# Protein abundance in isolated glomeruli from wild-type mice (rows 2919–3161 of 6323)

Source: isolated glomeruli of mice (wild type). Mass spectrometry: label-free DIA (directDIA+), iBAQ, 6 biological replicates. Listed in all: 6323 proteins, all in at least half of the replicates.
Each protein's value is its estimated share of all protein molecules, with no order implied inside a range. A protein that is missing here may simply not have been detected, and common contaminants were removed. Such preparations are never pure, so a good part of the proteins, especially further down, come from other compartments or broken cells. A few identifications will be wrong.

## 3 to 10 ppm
gene_name	protein	usual_location
Abca9	ATP-binding cassette sub-family A member 9	membrane
Abce1	ATP-binding cassette sub-family E member 1	cytoplasm and mitochondrion
Abhd1	Protein ABHD1	membrane
Acad11	Acyl-CoA dehydrogenase family member 11	peroxisome and mitochondrion
Actl6a	Actin-like protein 6A	nucleus
Actr10	Actin-related protein 10	cytoplasm and cytoskeleton
Adgrl2	Adhesion G protein-coupled receptor L2	postsynaptic cell membrane
Ago2	Protein argonaute-2	cytoplasm and p-body
Aimp2	Aminoacyl tRNA synthase complex-interacting multifunctional protein 2	cytoplasm and cytosol
Angptl8	Angiopoietin-like protein 8	secreted
Ankrd44	Serine/threonine-protein phosphatase 6 regulatory ankyrin repeat subunit B	
Ap1s1	AP-1 complex subunit sigma-1A	Golgi and cytoplasmic vesicle membrane
Apoh	Beta-2-glycoprotein 1	secreted
Arf1	ADP-ribosylation factor 1	Golgi and synapse
Arhgap26	Rho GTPase-activating protein 26	cell junction and focal adhesion
Arhgap28	Rho GTPase-activating protein 28	
Arl8b	ADP-ribosylation factor-like protein 8B	late endosome membrane and lysosome
Armc10	Armadillo repeat-containing protein 10	endoplasmic reticulum and mitochondrion
Arsa	Arylsulfatase A	endoplasmic reticulum and lysosome
Aspn	Asporin	secreted and extracellular space
Atad1	Outer mitochondrial transmembrane helix translocase	mitochondrion and peroxisome
Atcay	Caytaxin	cell projection and axon
Atp6v1c1	V-type proton ATPase subunit C 1	cytoplasmic vesicle and secretory vesicle
Babam1	BRISC and BRCA1-A complex member 1	cytoplasm and nucleus
Bckdhb	2-oxoisovalerate dehydrogenase subunit beta, mitochondrial	mitochondrion
Bckdk	Branched-chain alpha-ketoacid dehydrogenase kinase	mitochondrion
Bclaf1	Bcl-2-associated transcription factor 1	cytoplasm and nucleus
Bid	BH3-interacting domain death agonist	cytoplasm and mitochondrion
Capn5	Calpain-5	
Card19	Caspase recruitment domain-containing protein 19	endoplasmic reticulum and mitochondrion
Casp3	Caspase-3	cytoplasm
Casp7	Caspase-7	cytoplasm and cytosol
Casp9	Caspase-9	
Cc2d1b	Coiled-coil and C2 domain-containing protein 1B	nucleus
Ccdc43	Coiled-coil domain-containing protein 43	
Ccdc85b	Coiled-coil domain-containing protein 85B	nucleus and cytoplasm
Ccdc86	Coiled-coil domain-containing protein 86	nucleus and chromosome
Ccnd1	G1/S-specific cyclin-D1	nucleus and cytoplasm
Ccser2	Serine-rich coiled-coil domain-containing protein 2	cytoplasm and cytoskeleton
Cdc73	Parafibromin	nucleus
Cdh13	Cadherin-13	cell membrane and cytoplasm
Cdkn2c	Cyclin-dependent kinase 4 inhibitor C	
Cep112	Centrosomal protein of 112 kDa	cytoplasm and cytoskeleton
Cep43	Centrosomal protein 43	cytoplasm and cytoskeleton
Ciapin1	Anamorsin	cytoplasm and nucleus
Colgalt2	Procollagen galactosyltransferase 2	endoplasmic reticulum
Commd10	COMM domain-containing protein 10	cytoplasm and nucleus
Cox4i2	Cytochrome c oxidase subunit 4 isoform 2, mitochondrial	mitochondrion
Cpsf2	Cleavage and polyadenylation specificity factor subunit 2	nucleus
Cpt2	Carnitine O-palmitoyltransferase 2, mitochondrial	mitochondrion
Crat	Carnitine O-acetyltransferase	endoplasmic reticulum and peroxisome
Creg1	Protein CREG1	secreted
Ctsb	Cathepsin B	lysosome and melanosome
Cyb5r1	NADH-cytochrome b5 reductase 1	membrane
Cyria	CYFIP-related Rac1 interactor A	membrane
Dbt	Lipoamide acyltransferase component of branched-chain alpha-keto acid dehydrogenase complex, mitochondrial	mitochondrion
Ddx18	ATP-dependent RNA helicase DDX18	nucleus and nucleolus
Dffa	DNA fragmentation factor subunit alpha	cytoplasm
Dhx15	ATP-dependent RNA helicase DHX15	nucleus and nucleolus
Dip2b	Disco-interacting protein 2 homolog B	cell projection and dendrite
Dmd	Dystrophin	cell membrane and sarcolemma
Dnajc19	Mitochondrial import inner membrane translocase subunit TIM14	mitochondrion
Dnajc9	DnaJ homolog subfamily C member 9	nucleus and cytoplasm
Dock6	Dedicator of cytokinesis protein 6	cytoplasm and perinuclear region
Drg2	Developmentally-regulated GTP-binding protein 2	nucleus and cytoplasm
Dync1i1	Cytoplasmic dynein 1 intermediate chain 1	cytoplasm and chromosome
Ecm1	Extracellular matrix protein 1	secreted and extracellular space
Emc2	ER membrane protein complex subunit 2	endoplasmic reticulum
Eml4	Echinoderm microtubule-associated protein-like 4	cytoplasm and cytoskeleton
Emsy	BRCA2-interacting transcriptional repressor EMSY	nucleus
Eps8	Epidermal growth factor receptor kinase substrate 8	cytoplasm and cell cortex
Eps8l2	Epidermal growth factor receptor kinase substrate 8-like protein 2	cytoplasm and cell projection
Erbin	Erbin	cell junction and hemidesmosome
Eva1a	Protein eva-1 homolog A	endoplasmic reticulum and lysosome
Exoc3	Exocyst complex component 3	cytoplasm and perinuclear region
Fam114a1	Protein Noxp20	cytoplasm
Fam168a	Protein FAM168A	
Fcsk	L-fucose kinase	
Fermt3	Fermitin family homolog 3	cell projection and podosome
Fgfr1op2	FGFR1 oncogene partner 2 homolog	cytoplasm
Gabarap	Gamma-aminobutyric acid receptor-associated protein	cytoplasmic vesicle and autophagosome membrane
Galm	Galactose mutarotase	cytoplasm
Gamt	Guanidinoacetate N-methyltransferase	cell projection and microvillus
Gars1	Glycine--tRNA ligase	cytoplasm and mitochondrion
Gata5	Transcription factor GATA-5	nucleus
Ggact	Gamma-glutamylaminecyclotransferase	
Gk	Glycerol kinase	mitochondrion and nucleus
Glrx3	Glutaredoxin-3	cytoplasm and cytosol
Gmds	GDP-mannose 4,6 dehydratase	
Gmppa	Mannose-1-phosphate guanylyltransferase regulatory subunit alpha	cytoplasm
Gna12	Guanine nucleotide-binding protein subunit alpha-12	cell membrane and lateral cell membrane
Gpkow	G-patch domain and KOW motifs-containing protein	nucleus
Gps1	COP9 signalosome complex subunit 1	cytoplasm and nucleus
Gps2	G protein pathway suppressor 2	nucleus and mitochondrion
Gsta3	Glutathione S-transferase A3	cytoplasm
Gtf2a1	Transcription initiation factor IIA subunit 1	nucleus
Gtf3c5	General transcription factor 3C polypeptide 5	nucleus
Gucy1a2	guanylate cyclase	
Hbs1l	HBS1-like protein	cytoplasm
Hfe	Hereditary hemochromatosis protein homolog	cell membrane
Hykk	Hydroxylysine kinase	cytoplasm
Igkv6-15	Immunoglobulin kappa variable 6-15	
Igsf8	Immunoglobulin superfamily member 8	cell membrane
Il6st	Interleukin-6 receptor subunit beta	cell membrane
Inf2	Inverted formin-2	cytoplasm and perinuclear region
Irag1	Inositol 1,4,5-triphosphate receptor associated 1	membrane and cytoplasm
Irf9	Interferon regulatory factor 9	nucleus
Irgq	Immunity-related GTPase family Q protein	lysosome and cytoplasmic vesicle
Isy1	Pre-mRNA-splicing factor ISY1 homolog	nucleus
Itm2b	Integral membrane protein 2B	Golgi and cell membrane
Jak1	Tyrosine-protein kinase JAK1	endomembrane system
Keg1	Glycine N-acyltransferase-like protein Keg1	cytoplasm and cytoskeleton
Kpna3	Importin subunit alpha-4	cytoplasm and nucleus
L2hgdh	L-2-hydroxyglutarate dehydrogenase, mitochondrial	mitochondrion
Larp4b	La-related protein 4B	cytoplasm and cytosol
Ltf	Lactotransferrin	secreted and cytoplasmic granule
M6pr	Cation-dependent mannose-6-phosphate receptor	lysosome
Max	Protein max	nucleus and cell projection
Mdm1	Nuclear protein MDM1	nucleus and cytoplasm
Memo1	Protein MEMO1	
Mettl27	Methyltransferase like 27	
Mkrn2	E3 ubiquitin-protein ligase makorin-2	cytoplasm and nucleus
Mphosph6	M-phase phosphoprotein 6	nucleus and nucleolus
Mrc2	C-type mannose receptor 2	membrane
Mrpl1	Large ribosomal subunit protein uL1m	mitochondrion
Mrpl21	Large ribosomal subunit protein bL21m	mitochondrion
Mrpl28	Large ribosomal subunit protein bL28m	mitochondrion
Mrps14	Small ribosomal subunit protein uS14m	mitochondrion
Msl1	Male-specific lethal 1 homolog	nucleus and nucleoplasm
Mtcp1	Protein p13 MTCP-1	
Mtmr12	Myotubularin-related protein 12	cytoplasm and sarcoplasmic reticulum
Naa12	N-terminal amino-acid N(alpha)-acetyltransferase NatA	
Nae1	NEDD8-activating enzyme E1 regulatory subunit	cell membrane
Nceh1	Neutral cholesterol ester hydrolase 1	cell membrane and microsome
Ndufs2	NADH dehydrogenase [ubiquinone] iron-sulfur protein 2, mitochondrial	mitochondrion
Necap2	Adaptin ear-binding coat-associated protein 2	cytoplasmic vesicle and clathrin-coated vesicle membrane
Nelfa	Negative elongation factor A	nucleus
Neu1	Sialidase-1	lysosome and cell membrane
Nfkb1	Nuclear factor NF-kappa-B p105 subunit	cytoplasm and nucleus
Nop16	Nucleolar protein 16	nucleus and nucleolus
Nop9	Nucleolar protein 9	
Nucks1	Nuclear ubiquitous casein and cyclin-dependent kinase substrate 1	nucleus and chromosome
Nudt12	NAD-capped RNA hydrolase NUDT12	cytoplasm and peroxisome
Nup88	Nuclear pore complex protein Nup88	nucleus and nuclear pore complex
Odf2	Outer dense fiber protein 2	cytoplasm and cytoskeleton
Pabir1	P2R1A-PPP2R2A-interacting phosphatase regulator 1	nucleus and cytoplasm
Paf1	RNA polymerase II-associated factor 1 homolog	nucleus
Pck1	Phosphoenolpyruvate carboxykinase, cytosolic [GTP]	cytoplasm and cytosol
Pdcl3	Phosducin-like protein 3	cytoplasm and perinuclear region
Pgk2	Phosphoglycerate kinase 2	cytoplasm
Pgpep1	Pyroglutamyl-peptidase 1	cytoplasm
Phc2	Polyhomeotic-like protein 2	nucleus
Phospho1	Phosphoethanolamine/phosphocholine phosphatase	extracellular vesicle
Pld3	5'-3' exonuclease PLD3	endoplasmic reticulum and lysosome
Plekha5	Pleckstrin homology domain containing, family A member 5	
Plekhg1	Pleckstrin homology domain containing, family G (with RhoGef domain) member 1	
Plscr3	Phospholipid scramblase 3	mitochondrion and nucleus
Pofut1	GDP-fucose protein O-fucosyltransferase 1	endoplasmic reticulum
Pold4	DNA polymerase delta subunit 4	nucleus
Polr1c	DNA-directed RNA polymerases I and III subunit RPAC1	nucleus and cytoplasm
Polr1d	DNA-directed RNA polymerases I and III subunit RPAC2	nucleus and nucleolus
Polr2f	DNA-directed RNA polymerases I, II, and III subunit RPABC2	nucleus and nucleolus
Polr2i	DNA-directed RNA polymerase II subunit RPB9	nucleus and nucleolus
Ppp1cb	Serine/threonine-protein phosphatase PP1-beta catalytic subunit	cytoplasm and nucleus
Ppp1r21	Protein phosphatase 1 regulatory subunit 21	early endosome
Prpsap2	Phosphoribosyl pyrophosphate synthase-associated protein 2	
Prune1	Exopolyphosphatase PRUNE1	cytoplasm and nucleus
Psmd10	26S proteasome non-ATPase regulatory subunit 10	cytoplasm and nucleus
Psmd12	26S proteasome non-ATPase regulatory subunit 12	
Ptn	Pleiotrophin	secreted
Ptpra	Receptor-type tyrosine-protein phosphatase alpha	cell membrane and cell junction
Pygm	Glycogen phosphorylase, muscle form	
Rbm26	RNA-binding protein 26	
Rcc2	Protein RCC2	nucleus and nucleolus
Rem1	GTP-binding protein REM 1	
Rfc2	Replication factor C subunit 2	nucleus
Rflnb	Refilin-B	cytoplasm and cytoskeleton
Rgs3	Regulator of G-protein signaling 3	cytoplasm and cell membrane
Rheb	GTP-binding protein Rheb	endomembrane system and lysosome
Rigi	Antiviral innate immune response receptor RIG-I	cytoplasm and cell projection
Rit1	GTP-binding protein Rit1	cell membrane
Rnaseh2a	Ribonuclease H2 subunit A	nucleus
Rngtt	mRNA-capping enzyme	nucleus
Samd1	Sterile alpha motif domain-containing protein 1	nucleus and chromosome
Scarf2	Scavenger receptor class F member 2	membrane
Sdr39u1	Epimerase family protein SDR39U1	
Sec13	Protein SEC13 homolog	cytoplasmic vesicle and copii-coated vesicle membrane
Sf3b6	Splicing factor 3B subunit 6	nucleus
Sgip1	SH3-containing GRB2-like protein 3-interacting protein 1	membrane and clathrin-coated pit
Sh3bp1	SH3 domain-binding protein 1	cell projection and cell junction
Shroom4	Protein Shroom4	cytoplasm and cytoskeleton
Slc12a9	Solute carrier family 12 member 9	cell membrane and lysosome
Slc25a1	Tricarboxylate transport protein, mitochondrial	mitochondrion
Slc25a22	Mitochondrial glutamate carrier 1	mitochondrion
Slc27a2	Long-chain fatty acid transport protein 2	endoplasmic reticulum and peroxisome
Slc4a1ap	Solute carrier family 4 (anion exchanger), member 1, adaptor protein	
Smarca5	SWI/SNF-related matrix-associated actin-dependent regulator of chromatin subfamily A member 5	nucleus and chromosome
Smu1	WD40 repeat-containing protein SMU1	cytoplasm and nucleus
Sp110	Sp110 nuclear body protein	nucleus
Sp2	Transcription factor Sp2	nucleus
Srbd1	S1 RNA-binding domain-containing protein 1	
Stam	Signal transducing adapter molecule 1	cytoplasm and early endosome membrane
Stam2	Signal transducing adapter molecule 2	cytoplasm and early endosome membrane
Stk26	Serine/threonine-protein kinase 26	cytoplasm and Golgi
Stk3	Serine/threonine-protein kinase 3	cytoplasm and nucleus
Stx5	Syntaxin-5	endoplasmic reticulum and Golgi
Sun1	SUN domain-containing protein 1	nucleus and cytoplasmic vesicle
Surf1	Surfeit locus protein 1	mitochondrion
Swi5	DNA repair protein SWI5 homolog	nucleus
Tbc1d2b	TBC1 domain family member 2B	early endosome
Tceal1	Transcription elongation factor A protein-like 1	nucleus
Tcf12	Transcription factor 12	nucleus
Tecpr1	Tectonin beta-propeller repeat-containing protein 1	cytoplasmic vesicle and autophagosome membrane
Terf2ip	Telomeric repeat-binding factor 2-interacting protein 1	nucleus and cytoplasm
Tgfbr2	TGF-beta receptor type-2	cell membrane and membrane raft
Thy1	Thy-1 membrane glycoprotein	cell membrane
Tmbim6	Bax inhibitor 1	endoplasmic reticulum
Tmem30a	Cell cycle control protein 50A	membrane and cell membrane
Tnip2	TNFAIP3-interacting protein 2	cytoplasm
Trappc2l	Trafficking protein particle complex subunit 2-like protein	cytoplasm and perinuclear region
Trim30a	Tripartite motif-containing protein 30A	cytoplasm and nucleus
Trmt2a	tRNA (uracil-5-)-methyltransferase homolog A	cytoplasm and cytosol
Tsc22d2	TSC22 domain family protein 2	
Tspan5	Tetraspanin-5	cell membrane
Ttc36	Tetratricopeptide repeat protein 36	
Tubb4a	Tubulin beta-4A chain	cytoplasm and cytoskeleton
Txlna	Alpha-taxilin	
Uba5	Ubiquitin-like modifier-activating enzyme 5	cytoplasm and nucleus
Ube2z	Ubiquitin-conjugating enzyme E2 Z	cytoplasm and nucleus
Uhrf2	E3 ubiquitin-protein ligase UHRF2	nucleus and chromosome
Unc45a	Protein unc-45 homolog A	cytoplasm and perinuclear region
Vps25	Vacuolar protein-sorting-associated protein 25	cytoplasm and endosome membrane
Vps33b	Vacuolar protein sorting-associated protein 33B	late endosome membrane and lysosome
Vps45	Vacuolar protein sorting-associated protein 45	Golgi and endosome membrane
Wdr20	WD repeat-containing protein 20	cytoplasm and nucleus
Wwtr1	WW domain-containing transcription regulator protein 1	nucleus and cytoplasm
Yme1l1	ATP-dependent zinc metalloprotease YME1L1	mitochondrion
Zbtb7a	Zinc finger and BTB domain-containing protein 7A	nucleus
Zc3hav1	Zinc finger CCCH-type antiviral protein 1	cytoplasm and nucleus
Zmpste24	CAAX prenyl protease 1 homolog	endoplasmic reticulum and nucleus
Znf830	Zinc finger protein 830	nucleus and chromosome
Znrf2	E3 ubiquitin-protein ligase ZNRF2	endosome membrane and lysosome
Zw10	Centromere/kinetochore protein zw10 homolog	cytoplasm and endoplasmic reticulum